== RACK1B (Small ribosomal subunit protein RACK1y) in Arabidopsis thaliana ==

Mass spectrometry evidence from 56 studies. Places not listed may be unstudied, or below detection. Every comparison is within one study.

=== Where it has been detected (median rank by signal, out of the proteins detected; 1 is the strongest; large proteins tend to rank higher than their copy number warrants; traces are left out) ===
  mature pollen [no. 160 of 3700 (1 study)]
  cell suspension culture [no. 200 of 4800 (1 study)]
  seed [no. 330 of 7800 (1 study)]
  root [no. 630 of 5700 (6 studies, 220 to 1200)]
  rosette [no. 530 of 3100 (4 studies, 260 to 1000)]
  seedling [no. 790 of 3900 (18 studies, middle half 630 to 1500)]
  seedling (Arabidopsis thaliana with Actinacidiphila bryophytorum) [no. 730 of 2400 (1 study)]
  shoot [no. 1100 of 4400 (3 studies, 680 to 2400)]
  seedling (Arabidopsis thaliana with Actinacidiphila cocklensis) [no. 840 of 2400 (1 study)]
  cultured cells [no. 1200 of 3500 (3 studies, 420 to 1800)]
  leaf [no. 1100 of 2600 (8 studies, middle half 850 to 1500)]
  whole plant [no. 1500 of 4600 (5 studies, 660 to 6400)]
  embryo [no. 1300 of 1900 (1 study)]

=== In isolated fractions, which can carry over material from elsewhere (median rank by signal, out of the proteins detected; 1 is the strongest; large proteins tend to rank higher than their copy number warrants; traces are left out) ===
  cell suspension culture, soluble fraction [no. 510 of 6000 (1 study)]
  inflorescence, nuclei-enriched extract [no. 440 of 3200 (1 study)]
  hypocotyl, membranes [no. 260 of 910 (1 study)]
  hypocotyl, cytosol [no. 500 of 2900 (1 study)]
  cultured cells, clathrin-coated vesicles [no. 700 of 3400 (1 study)]

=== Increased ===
  phosphate vs phosphate-starved, in Arabidopsis thaliana suspension cell cultures: 2x (n=4)
  26 h vs 6 h after imbibition, in seeds of Arabidopsis thaliana Col-0: 7.1x (n=3)
  48 h vs 26 h after imbibition, in seeds of Arabidopsis thaliana Col-0: 1.5x (n=3)
  48 h phosphate resupply vs continued phosphate starvation, in shoots of Arabidopsis thaliana seedlings: 2.5x (n=4)

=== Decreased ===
  24 h white light vs 0 h (etiolated), in whole seedlings of Arabidopsis thaliana Col-0 grown 3 days in the dark: 1.7x (n=3)
  72 h white light vs 0 h (etiolated), in whole seedlings of Arabidopsis thaliana Col-0 grown 3 days in the dark: 1.7x (n=3)
  nitrogen starvation vs control with nitrogen, in atg5 knockout, in Arabidopsis thaliana plants: 1.7x (n=4)
  nitrogen starvation vs control with nitrogen, in atg8 nine-gene mutant, in Arabidopsis thaliana plants: 1.6x (n=4)

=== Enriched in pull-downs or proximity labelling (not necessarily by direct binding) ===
  RPL18 pull-down vs Col-0 control, in immunoprecipitates from mitochondria-enriched fractions of Arabidopsis thaliana seedlings: quantified only in RPL18 IP (n=2)
  SWP73A-YFP pull-down vs YFP-only control, in anti-GFP pull-downs from three-week-old Arabidopsis thaliana plants: 11x (n=6)
  SWP73B-YFP pull-down vs YFP-only control, in anti-GFP pull-downs from three-week-old Arabidopsis thaliana plants: 8.4x (n=6)

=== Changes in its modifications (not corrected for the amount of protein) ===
  K281 ubiquitination (K-ε-GG) (Q9C4Z6): dexamethasone (10 µM, 6 h, VND7 induction) vs mock, in VND7-VP16-GR line, in 10-day-old Arabidopsis thaliana seedlings: 2.3x higher (n=4)